**MAP3K6 (Mitogen-activated protein kinase kinase kinase 6), Homo sapiens [O95382]**

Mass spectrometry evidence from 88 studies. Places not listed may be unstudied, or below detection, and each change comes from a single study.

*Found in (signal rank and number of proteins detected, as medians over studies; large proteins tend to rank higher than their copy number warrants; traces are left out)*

bronchial epithelial cells (Homo sapiens with Severe acute respiratory syndrome-related coronavirus): rank 1300 of 5400 (1 study)
bronchial epithelial cells (Homo sapiens with Severe acute respiratory syndrome coronavirus 2): rank 1500 of 5400 (1 study)
bronchial epithelial cells: rank 1500 of 5500 (1 study)
head and neck squamous cell carcinoma tumor: rank 3600 of 9200 (1 study)
colorectal cancer organoids: rank 3100 of 6400 (1 study)
liver sinusoidal endothelial cells: rank 3300 of 6800 (1 study)
MD55A3 cells: rank 3600 of 7700 (1 study)
1321N1 cells: rank 4300 of 11000 (1 study)
MDA-MB-231 cells: rank 3900 of 7900 (2 studies, 2400 to 5400)
MDA-MB-468 cells: rank 4300 of 8800 (2 studies, 4200 to 4300)
BT-549 cells: rank 4000 of 7200 (2 studies, 3400 to 4700)
LS180 cells: rank 5000 of 11000 (1 study)
NCI-H929 cells: rank 4400 of 8500 (1 study)
K562 cells: rank 4400 of 8200 (3 studies, 4200 to 5600)
patient-derived tumoroids: rank 4000 of 6600 (1 study)
kidney: rank 4000 of 6400 (1 study)
SCaBER cells: rank 3700 of 5400 (1 study)
sperm: rank 4200 of 6800 (2 studies, 2900 to 5400)
Huh7 cells: rank 5300 of 11000 (1 study)
pancreatic tumor: rank 4500 of 7600 (1 study)
HEK293 cells: rank 4900 of 9100 (4 studies, 3900 to 6300)
organotypic epidermis: rank 4300 of 6700 (1 study)
esophagus: rank 4100 of 6000 (1 study)
HMC3 cells: rank 4900 of 8200 (1 study)
glioma stem cells: rank 5000 of 8500 (2 studies, 4500 to 5500)
D283 Med cells: rank 5400 of 9600 (1 study)
pericytes: rank 4500 of 6500 (1 study)
BT-20 cells: rank 5000 of 8100 (1 study)
skin tumor: rank 4500 of 6500 (1 study)
thoracic aorta: rank 4600 of 6800 (1 study)
NCI-H660 cells: rank 5600 of 9500 (1 study)
HaCaT cells: rank 5200 of 8400 (1 study)
HEK293T cells: rank 4800 of 7000 (1 study)
hTERT RPE-1 cells: rank 4900 of 7100 (1 study)
PC-3 cells: rank 5500 of 9000 (1 study)
SK-MEL-28 cells: rank 6100 of 11000 (1 study)
HCT116 cells: rank 5600 of 9000 (3 studies, 4200 to 6100)
iPSC-derived macrophages: rank 5800 of 9100 (1 study)
lung: rank 6100 of 9800 (2 studies, 6000 to 6100)
Merkel cell carcinoma xenograft tumor (Homo sapiens with Mus musculus): rank 6400 of 11000 (1 study)
cultured cancer cells: rank 5800 of 8300 (1 study)
A375 cells: rank 6100 of 9000 (1 study)
LNCaP cells: rank 6200 of 8800 (1 study)

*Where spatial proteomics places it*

cytosol: NCI-H1975 cells, NCI-H2009 cells, NCI-H727 cells, HEK293 cells
cytosol, including cytoskeleton: HCC827 cells, NCI-H322 cells

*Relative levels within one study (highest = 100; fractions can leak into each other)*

HCC70 cells 100, HCC1954 cells 55, LCC2 cells 48, HCC1937 cells 47, down to HCC1187 cells 34
RPMI-8402 cells 100, NALM-6 cells 93, SEM cells 88, REH cells 84, down to MOLT-14 cells 21

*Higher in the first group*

Torin plus CK2 inhibitor vs Torin alone — cultured human cells (FamC set) — 1.5× (n=4)
C6L-deleted vs wild-type vaccinia virus infection (12 h) — human HFFF-TERT fibroblasts — 1.6× (n=3)
MG132 (from 2 h after infection) vs no MG132, in vaccinia virus infection at 12 h — human HFFF-TERT fibroblasts — 2.6× (n=3)
day 17 of differentiation vs day 0 — human induced pluripotent stem cells differentiated into keratinocytes in culture — 4× (n=5)
passage 0 vs day 17 of differentiation — human induced pluripotent stem cells differentiated into keratinocytes in culture — 1.6× (n=5)
co-culture with neural progenitor cells vs spheroids alone — human MCF-7 breast cancer cells FACS-sorted from 3D spheroids — 2× (n=4)
long-term estrogen deprivation vs parental regular medium — human MCF7 breast cancer cells — 1.6× (n=3)
palbociclib (7 days) vs DMSO, in serum-containing medium — human MDA-MB-231 breast cancer cells — 1.4× (n=2)
sotorasib plus JWJ-01-306 vs sotorasib alone (5 days) — human pancreatic ductal adenocarcinoma cells — 2.6× (n=3)
PC3 prostate cancer cells vs benign RWPE-1 cells, both in MEM — human PC3 prostate cancer cells vs human RWPE-1 benign prostate epithelial cells — 1.6× (n=3)
CTCF degradation by IAA (48 h) vs untreated — human SEM B-cell acute lymphoblastic leukemia cells carrying an auxin-inducible degron on CTCF — 1.3× (n=3)
1 nM R1881 for 14 h vs DMSO — human VCaP prostate cancer cells after 2 days in hormone-deprived medium — 1.9× (n=3)
1 nM R1881 for 28 h vs DMSO — human VCaP prostate cancer cells after 2 days in hormone-deprived medium — 2.7× (n=3)

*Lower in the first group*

22Rv1 prostate cancer cells vs benign RWPE-1 cells, both in MEM — human 22Rv1 prostate cancer cells vs human RWPE-1 benign prostate epithelial cells — 2.2× (n=3)
thalidomide-degrader-resistant vs parental — human A1847 ovarian cancer cells — quantified only in parental (n=4)
influenza A virus infection (18 h) vs mock — human A549 cells — 1.7× (n=3)
cisplatin vs dimethylformamide vehicle — human A549 lung carcinoma cells — 1.6× (n=5)
DZNep vs vehicle, SARS-CoV-2 infected — primary normal human bronchial epithelial cells (NHBE) grown in culture — 2.5× (n=6)
5 µM FRB56 vs untreated — patient-derived GNS166 glioma stem cells cultured as adherent neural stem cell cultures — 1.6× (n=4)
BRG1 knockout after 8 months vs early time point — human HCT116 colorectal cancer cells — 1.5× (n=2)
CB039 (24 h) vs DMSO — human HCT-116 colon cancer cells — 1.8× (n=4)
doxycycline-induced SPG7 E409Q vs uninduced (DMSO) — human HEK cells with inducible His-tagged SPG7 — 1.9× (n=5)
chronic heat stress 39 °C for 1 day vs 37 °C, wild type — human HEK293T cells — 1.7× (n=3)
chronic heat stress 39 °C for 1 day vs 37 °C, Hsp90α knockout — human HEK293T cells — 2.9× (n=3)
chronic heat stress 39 °C for 1 day vs 37 °C, Hsp90β knockout — human HEK293T cells — 2× (n=3)
vaccinia virus 18 h vs 18 h mock — human HFFF-TERT fibroblasts — 1.8× (n=3)
MVA infection with cytosine arabinoside (18 h) vs mock-infected — human HFFF-TERT telomerase-immortalised foreskin fibroblasts — 1.9× (n=2)
Torin2 (24 h) vs DMSO — human HMC3 microglial cells — 2.2× (n=3)
PHD2 and GSTP1 double knockout vs control — human HT29 colorectal cancer cells — 2× (n=3)
Inflachromene (5 days) vs untreated — proliferative early-passage human IMR90 lung fibroblasts — 1.9× (n=3)
day 1 vs day 0 of neuronal differentiation — H9 human embryonic stem cells differentiating into induced neurons by NGN2 induction — 2.1× (n=2)
day 2 vs day 0 of neuronal differentiation — H9 human embryonic stem cells differentiating into induced neurons by NGN2 induction — 2.2× (n=2)
day 4 vs day 0 of neuronal differentiation — H9 human embryonic stem cells differentiating into induced neurons by NGN2 induction — 3.7× (n=2)
day 6 vs day 0 of neuronal differentiation — H9 human embryonic stem cells differentiating into induced neurons by NGN2 induction — 6.2× (n=2); this study has 3 more such comparisons
iPSC 201B7 vs parental dermal fibroblasts — human induced pluripotent stem cells 201B7 vs human dermal fibroblasts HDF1388 in culture — 1.9× (n=3)
chronic BRAF-inhibitor resistant vs parental, both DMSO-treated — human K029A melanoma cells — 1.3× (n=3)
differentiation day 1 (24 h) vs proliferating myoblasts (day -1) — immortalized human KM155C25 skeletal muscle satellite cells — 1.6× (n=3)
differentiation day 2 (48 h) vs proliferating myoblasts (day -1) — immortalized human KM155C25 skeletal muscle satellite cells — 1.6× (n=3)
differentiation day 3 (72 h) vs proliferating myoblasts (day -1) — immortalized human KM155C25 skeletal muscle satellite cells — 1.4× (n=3)
LNCaP prostate cancer cells vs benign RWPE-1 cells, both in MEM — human LNCaP prostate cancer cells vs human RWPE-1 benign prostate epithelial cells — 2.1× (n=3)
compound T (48 h) vs DMSO — human LNCaP cells — quantified only in LNCaP DMSO (n=3)
IFNγ (250 U/ml, 48 h) vs untreated — human MD55A3 melanoma cells — 16× (n=2)
WEHI-092 (10 µM, 24 h) vs DMSO — human MDA-MB-231 breast cancer cells — 1.7× (n=5)
WEHI-092 (24 h) vs DMSO — human MDA-MB-231 breast cancer cells — 1.7× (n=5)
differentiation medium vs proliferation medium — immortalized human skeletal muscle cells (7304.1 line) in differentiation medium vs immortalized human skeletal muscle cells (7304.1 line) in proliferation medium — 2× (n=3)
vvDD-IL15 vaccinia virus infection vs mock — human PANC-1 pancreatic carcinoma cells — 1.3× (n=4)
sotorasib (5 days) vs DMSO — human pancreatic ductal adenocarcinoma cells — 3.3× (n=3)
500 nM brequinar (7 days) vs DMSO — human PaTu-8902 pancreatic cancer cells — 1.5× (n=3)
5 uM brequinar (7 days) vs DMSO — human PaTu-8902 pancreatic cancer cells — 1.6× (n=3)
compound T (48 h) vs DMSO — human PC3 cells — 3.2× (n=3)
10 µM TBBPA vs DMSO (4 days) — in vitro differentiated human SGBS adipocytes — 2.6× (n=4)
10 µM TBBPS vs DMSO (4 days) — in vitro differentiated human SGBS adipocytes — 2.1× (n=4)
10 µM TCBPA vs DMSO (4 days) — in vitro differentiated human SGBS adipocytes — 2.1× (n=4)
10 µM TBBPA vs DMSO (8 days) — in vitro differentiated human SGBS adipocytes — 2.7× (n=4); this study has 2 more such comparisons
differentiation for 10 days vs undifferentiated, wild type — human SH-SY5Y neuroblastoma cells — 1.9× (n=3)
reconditioning with whole blood vs decellularized — tissue-engineered human veins — 1.5× (n=15)

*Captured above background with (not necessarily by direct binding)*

GFP-TRIB3 N-terminal deletion pull-down vs GFP alone — anti-GFP pull-downs from human HEK293T cells transiently expressing GFP-fusion proteins — 6.1× (n=3)
GFP-TRIB3 C-terminal deletion pull-down vs GFP alone — anti-GFP pull-downs from human HEK293T cells transiently expressing GFP-fusion proteins — 9.2× (n=3)
3D spheres enriched for cancer stem cells vs adherent 2D culture — primary high-grade serous ovarian cancer cells derived from patient ascites and cultured ex vivo — 2× (n=10)

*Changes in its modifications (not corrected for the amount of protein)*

S912 phosphorylation (O95382): MRTX1257 (24 h) vs DMSO — human SW837 colorectal cancer cells — 1.8× higher (n=4)
S912 phosphorylation (O95382): MRTX1257 (72 h) vs DMSO — human SW837 colorectal cancer cells — 2.3× higher (n=4)
S957 phosphorylation (O95382): hypoxia and glucose deprivation vs normoxia and glucose-replete — human 5637 bladder cancer cells — quantified only in 5637 normoxia (n=3)
S964 phosphorylation (O95382): 10% serum (10 min) vs untreated — human HaCaT cells — 20× higher (n=4)
S964 phosphorylation (O95382): PIM3 overexpression vs control — human liver cancer cells — 1.9× lower (n=3)
S964 phosphorylation (O95382): 10% serum (10 min) vs untreated — human ML-1 cells — 1.7× higher (n=4)
T658 and/or Y663 phosphorylation (O95382): kinase-dead DYRK1A(K188R)-SFB vs wild-type DYRK1A-SFB overexpression — human RPE-1 retinal pigment epithelial cells — 3× lower (n=4)